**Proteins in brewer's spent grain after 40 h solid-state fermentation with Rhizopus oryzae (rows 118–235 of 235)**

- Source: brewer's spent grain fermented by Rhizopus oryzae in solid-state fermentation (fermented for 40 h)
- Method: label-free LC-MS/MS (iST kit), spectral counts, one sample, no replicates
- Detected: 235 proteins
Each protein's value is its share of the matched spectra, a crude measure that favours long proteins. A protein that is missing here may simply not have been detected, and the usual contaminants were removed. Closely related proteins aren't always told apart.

| Gene name | Protein id | Protein name | Organism | Amount (%) |
| --- | --- | --- | --- | --- |
| G6F64_011683 | A0A9P6WZ19 | Large ribosomal subunit protein uL15/eL18 domain-containing protein | Rhizopus arrhizus | 0.23 |
| RPS0 | A0A9P7CFE6 | Small ribosomal subunit protein uS2 | Rhizopus arrhizus | 0.23 |
| G6F64_006470 | A0A9P6X8L7 | Pyrimidine-specific carbamoyl phosphate synthase-aspartate carbamoyl transferase | Rhizopus arrhizus | 0.23 |
| G6F51_007110 | A0A9P7CAC7 | Uncharacterized protein | Rhizopus arrhizus | 0.23 |
| G6F64_006109 | A0A9P6X9B7 | pyridoxal 5'-phosphate synthase (glutamine hydrolyzing) | Rhizopus arrhizus | 0.23 |
| G6F51_009256 | A0A9P6Y4L0 | Pyruvate dehydrogenase E1 component subunit alpha | Rhizopus arrhizus | 0.23 |
| G6F51_007319 | A0A9P6Y8Z8 | Glutamine synthetase | Rhizopus arrhizus | 0.23 |
| G6F51_001764 | A0A9P6YLI7 | Serine hydroxymethyltransferase | Rhizopus arrhizus | 0.23 |
| G6F64_005755 | A0A9P7BSH5 | Isoleucine--tRNA ligase, cytoplasmic | Rhizopus arrhizus | 0.23 |
| G6F51_003894 | A0A9P7CDF0 | Pyruvate decarboxylase | Rhizopus arrhizus | 0.23 |
| G6F64_005514 | A0A9P6XAZ8 | STI1 domain-containing protein | Rhizopus arrhizus | 0.23 |
| LOC123429135 | A0A8I6WJX1 | Histidine kinase/HSP90-like ATPase domain-containing protein | Hordeum vulgare | 0.23 |
| G6F64_002967 | A0A9P6XF65 | Voltage-dependent ion-selective channel | Rhizopus arrhizus | 0.23 |
| G6F51_003684 | A0A9P6YH61 | Amidohydrolase-related domain-containing protein | Rhizopus arrhizus | 0.23 |
| G6F64_011714 | A0A9P6WZ62 | 60S ribosomal protein L8 | Rhizopus arrhizus | 0.23 |
| G6F64_001962 | A0A9P6XH74 | Pyruvate kinase | Rhizopus arrhizus | 0.23 |
| G6F51_010213 | A0A9P6Y284 | Endothelin-converting enzyme 1 | Rhizopus arrhizus | 0.23 |
| G6F64_013654 | A0A9P7BJQ2 | Elongation factor 2 | Rhizopus arrhizus | 0.23 |
| G6F51_011374 | A0A9P7C497 | RRM domain-containing protein | Rhizopus arrhizus | 0.23 |
| LOC123446918 | A0A8I6Y3C5 | Cupin type-1 domain-containing protein | Hordeum vulgare | 0.23 |
| G6F51_003754 | A0A9P6YH44 | Peptidase M20 dimerisation domain-containing protein | Rhizopus arrhizus | 0.23 |
| G6F51_006759 | A0A9P6YAE9 | Ornithine aminotransferase | Rhizopus arrhizus | 0.23 |
| G6F64_009759 | A0A9P6X2B8 | Tubulin beta chain | Rhizopus arrhizus | 0.23 |
| LOC123406314 | F2D6I8 | Glyceraldehyde-3-phosphate dehydrogenase | Hordeum vulgare | 0.17 |
| G6F51_008875 | A0A9P6Y5E7 | Ribosomal protein L19 | Rhizopus arrhizus | 0.17 |
| G6F51_002395 | A0A9P6YJZ7 | phosphoglucomutase (alpha-D-glucose-1,6-bisphosphate-dependent) | Rhizopus arrhizus | 0.17 |
| G6F51_003622 | A0A9P7CEB8 | Fructose-bisphosphate aldolase | Rhizopus arrhizus | 0.17 |
| G6F51_007924 | A0A9P6XCI4 | 26S proteasome regulatory subunit 8 homolog | Rhizopus arrhizus | 0.17 |
| G6F64_003100 | A0A9P6XF18 | 3-hydroxyisobutyryl-CoA hydrolase | Rhizopus arrhizus | 0.17 |
| G6F51_012889 | A0A9P6XV76 | Diphosphomevalonate decarboxylase | Rhizopus arrhizus | 0.17 |
| G6F51_010189 | A0A9P7C679 | Large ribosomal subunit protein uL15/eL18 domain-containing protein | Rhizopus arrhizus | 0.17 |
| G6F51_000188 | A0A9P6YPP1 | Threonine--tRNA ligase, cytoplasmic | Rhizopus arrhizus | 0.17 |
| G6F64_002485 | A0A9P7BW69 | Aspartate--tRNA ligase, cytoplasmic | Rhizopus arrhizus | 0.17 |
| G6F64_007062 | A0A9P6X841 | Saccharopine dehydrogenase | Rhizopus arrhizus | 0.17 |
| G6F51_010937 | A0A9P6Y0F3 | Large ribosomal subunit protein uL6 alpha-beta domain-containing protein | Rhizopus arrhizus | 0.17 |
| G6F51_003180 | A0A9P6YJE4 | Cytosol aminopeptidase domain-containing protein | Rhizopus arrhizus | 0.17 |
| G6F64_008683 | A0A9P6X4E7 | RNA helicase | Rhizopus arrhizus | 0.17 |
| G6F64_009568 | A0A9P6X332 | Tubulin alpha chain | Rhizopus arrhizus | 0.17 |
| G6F51_007927 | A0A9P7C929 | Glyceraldehyde-3-phosphate dehydrogenase | Rhizopus arrhizus | 0.17 |
| G6F64_005429 | A0A9P6XAL5 | 14-3-3 domain-containing protein | Rhizopus arrhizus | 0.17 |
| G6F51_003187 | A0A9P7CEM4 | 14-3-3 domain-containing protein | Rhizopus arrhizus | 0.17 |
| G6F64_005357 | A0A9P6XAV7 | Alpha-1,4 glucan phosphorylase | Rhizopus arrhizus | 0.17 |
| G6F51_005322 | A0A9P7CC95 | Geranylgeranyl pyrophosphate synthase | Rhizopus arrhizus | 0.17 |
| G6F51_010565 | A0A9P7C6A5 | Peptidyl-prolyl cis-trans isomerase | Rhizopus arrhizus | 0.17 |
| G6F64_006439 | A0A9P6X997 | ATP synthase subunit gamma | Rhizopus arrhizus | 0.17 |
| G6F51_007262 | A0A9P6Y9B8 | Essential protein Yae1 N-terminal domain-containing protein | Rhizopus arrhizus | 0.17 |
| G6F51_012075 | A0A9P6XY59 | homogentisate 1,2-dioxygenase | Rhizopus arrhizus | 0.17 |
| G6F51_009888 | A0A9P6Y316 | L-dopachrome isomerase | Rhizopus arrhizus | 0.17 |
| G6F51_000671 | A0A9P7CHI4 | GMP synthase [glutamine-hydrolyzing] | Rhizopus arrhizus | 0.17 |
| G6F51_003737 | A0A9P6YGZ9 | AB hydrolase-1 domain-containing protein | Rhizopus arrhizus | 0.17 |
| G6F64_004233 | A0A9P6XCS4 | Enoyl reductase (ER) domain-containing protein | Rhizopus arrhizus | 0.17 |
| G6F64_003755 | A0A9P7BUZ7 | Eukaryotic peptide chain release factor GTP-binding subunit | Rhizopus arrhizus | 0.17 |
| G6F64_005098 | A0A9P7BT43 | NADP-dependent oxidoreductase domain-containing protein | Rhizopus arrhizus | 0.17 |
| G6F51_001663 | A0A9P6YLL1 | assimilatory sulfite reductase (NADPH) | Rhizopus arrhizus | 0.17 |
| G6F51_005450 | A0A9P6YD64 | Uncharacterized protein | Rhizopus arrhizus | 0.17 |
| G6F51_012896 | A0A9P6XV79 | IMP dehydrogenase/GMP reductase domain-containing protein | Rhizopus arrhizus | 0.17 |
| G6F64_001955 | A0A9P6XHF6 | T-complex protein 1 subunit eta | Rhizopus arrhizus | 0.17 |
| G6F64_002895 | A0A9P6XFC4 | Isopropylmalate dehydrogenase-like domain-containing protein | Rhizopus arrhizus | 0.17 |
| G6F64_007895 | A0A9P6X5W9 | Argininosuccinate synthase | Rhizopus arrhizus | 0.17 |
| G6F64_008723 | A0A9P6X4I1 | rhizopuspepsin | Rhizopus arrhizus | 0.17 |
| G6F51_000724 | A0A9P6YPM2 | 2,3-bisphosphoglycerate-independent phosphoglycerate mutase | Rhizopus arrhizus | 0.17 |
| LOC123442689 | F2EHF8 | Triosephosphate isomerase, cytosolic | Hordeum vulgare | 0.17 |
| G6F51_004104 | A0A9P7CCU4 | Helicase ATP-binding domain-containing protein | Rhizopus arrhizus | 0.17 |
| G6F51_001608 | A0A9P7CAX5 | Plectin/eS10 N-terminal domain-containing protein | Rhizopus arrhizus | 0.17 |
| G6F64_008868 | A0A9P7BP78 | 4-nitrophenylphosphatase | Rhizopus arrhizus | 0.17 |
| G6F51_001502 | A0A9P6YM00 | leucine--tRNA ligase | Rhizopus arrhizus | 0.17 |
| G6F51_002958 | A0A9P6YIR0 | Mitochondrial glyco protein | Rhizopus arrhizus | 0.17 |
| G6F51_003632 | A0A9P6YHE9 | Prohibitin | Rhizopus arrhizus | 0.17 |
| G6F51_008468 | A0A9P6Y6X6 | 60S ribosomal protein L7 | Rhizopus arrhizus | 0.17 |
| G6F51_004413 | A0A9P7BPE9 | Nucleoside diphosphate kinase | Rhizopus arrhizus | 0.17 |
| G6F64_011099 | A0A9P6X064 | Peptidase A1 domain-containing protein | Rhizopus arrhizus | 0.17 |
| G6F51_004886 | A0A9P6YEI6 | V-type proton ATPase subunit C | Rhizopus arrhizus | 0.17 |
| G6F51_003006 | A0A9P6YIS4 | tripeptidyl-peptidase II | Rhizopus arrhizus | 0.17 |
| RPS1 | A0A9P6Y177 | Small ribosomal subunit protein eS1 | Rhizopus arrhizus | 0.17 |
| G6F51_005298 | A0A9P6XKY4 | NAD(P)-binding protein | Rhizopus arrhizus | 0.17 |
| LOC123449418 | A0A8I6W7Y2 | ATP synthase subunit beta | Hordeum vulgare | 0.17 |
| G6F64_003275 | A0A9P6XEK7 | Small ribosomal subunit protein uS15 N-terminal domain-containing protein | Rhizopus arrhizus | 0.17 |
| G6F64_011880 | A0A9P6WYN8 | ATP-dependent RNA helicase SUB2 | Rhizopus arrhizus | 0.17 |
| G6F51_011476 | A0A9P6XZE9 | Uncharacterized protein | Rhizopus arrhizus | 0.17 |
| G6F64_004086 | A0A9P6XDD5 | Large ribosomal subunit protein uL18 C-terminal eukaryotes domain-containing protein | Rhizopus arrhizus | 0.17 |
| G6F51_001936 | A0A9P6YL23 | Catalase | Rhizopus arrhizus | 0.17 |
| G6F51_002528 | A0A9P6YJV1 | glucan 1,3-beta-glucosidase | Rhizopus arrhizus | 0.17 |
| G6F64_002008 | A0A9P6XH36 | Adenosylhomocysteinase | Rhizopus arrhizus | 0.17 |
| G6F51_007886 | A0A9P6Y7U3 | Xaa-Pro aminopeptidase P | Rhizopus arrhizus | 0.17 |
| G6F51_011700 | A0A9P6XY73 | Uncharacterized protein | Rhizopus arrhizus | 0.17 |
| G6F51_000310 | A0A9P7C3E3 | 40S ribosomal protein S18 | Rhizopus arrhizus | 0.17 |
| G6F64_008660 | A0A9P6X514 | S-adenosylmethionine synthase | Rhizopus arrhizus | 0.17 |
| LOC123446999 | F2E1V5 | Chaperone protein ClpB1 | Hordeum vulgare | 0.17 |
| G6F51_008290 | A0A9P7C8W1 | Superoxide dismutase | Rhizopus arrhizus | 0.17 |
| G6F51_001199 | A0A9P6XY53 | 40S ribosomal protein S16 | Rhizopus arrhizus | 0.17 |
| G6F51_012091 | A0A9P6XX44 | Small ribosomal subunit protein uS7 domain-containing protein | Rhizopus arrhizus | 0.17 |
| LOC123406061 | A0A8I6Y2R8 | RNA helicase | Hordeum vulgare | 0.17 |
| G6F64_007844 | A0A9P7BQU3 | aspartyl aminopeptidase | Rhizopus arrhizus | 0.17 |
| G6F51_010133 | A0A9P6Y3G4 | dihydrolipoyllysine-residue succinyltransferase | Rhizopus arrhizus | 0.17 |
| G6F51_001736 | A0A9P6YLG7 | Thioredoxin-like fold domain-containing protein | Rhizopus arrhizus | 0.17 |
| G6F51_011788 | A0A9P6XYY4 | ATP synthase subunit 5, mitochondrial | Rhizopus arrhizus | 0.17 |
| G6F64_012338 | A0A9P6WY03 | NmrA-like domain-containing protein | Rhizopus arrhizus | 0.17 |
| G6F64_007674 | A0A9P6X6Z0 | Glucose-6-phosphate 1-dehydrogenase | Rhizopus arrhizus | 0.17 |
| G6F64_008666 | A0A9P6X4F5 | acetyl-CoA C-acetyltransferase | Rhizopus arrhizus | 0.17 |
| G6F64_010277 | A0A9P7BMV7 | phosphopyruvate hydratase | Rhizopus arrhizus | 0.17 |
| G6F51_004274 | A0A9P7CDF4 | CipC protein | Rhizopus arrhizus | 0.17 |
| G6F51_013664 | A0A9P6XRQ9 | Large ribosomal subunit protein uL10 | Rhizopus arrhizus | 0.17 |
| G6F51_002194 | A0A9P6YL58 | Ubiquitin-activating enzyme E1 1 | Rhizopus arrhizus | 0.17 |
| G6F51_009033 | A0A9P6Y513 | Uncharacterized protein | Rhizopus arrhizus | 0.17 |
| G6F51_001761 | A0A9P6YLF1 | Malate synthase | Rhizopus arrhizus | 0.17 |
| G6F51_007388 | A0A9P7CA06 | protein disulfide-isomerase | Rhizopus arrhizus | 0.17 |
| G6F51_002436 | A0A9P7CFG2 | Malic enzyme | Rhizopus arrhizus | 0.17 |
| G6F51_009584 | A0A9P7C6K8 | MGS-like domain-containing protein | Rhizopus arrhizus | 0.17 |
| LOC123451024 | A0A8I7B6Q0 | Germin-like protein | Hordeum vulgare | 0.17 |
| G6F51_004870 | A0A9P6YEN5 | Peptidase M24 domain-containing protein | Rhizopus arrhizus | 0.17 |
| G6F51_007870 | A0A9P6Y8S8 | Tyrosine--tRNA ligase | Rhizopus arrhizus | 0.17 |
| G6F51_009817 | A0A9P6Y3L1 | Trehalose synthase | Rhizopus arrhizus | 0.17 |
| G6F64_000830 | A0A9P6XK44 | ubiquitinyl hydrolase 1 | Rhizopus arrhizus | 0.17 |
| G6F64_001329 | A0A9P6XIF7 | rhizopuspepsin | Rhizopus arrhizus | 0.17 |
| G6F51_000544 | A0A9P6X9G9 | ATP synthase subunit d, mitochondrial | Rhizopus arrhizus | 0.17 |
| G6F51_008389 | A0A9P7C8W2 | Uncharacterized protein | Rhizopus arrhizus | 0.17 |
| G6F51_005678 | A0A9P7CBW0 | 14-3-3 domain-containing protein | Rhizopus arrhizus | 0.17 |
| G6F51_006737 | A0A9P6YAG8 | Elongation factor 1-beta | Rhizopus arrhizus | 0.17 |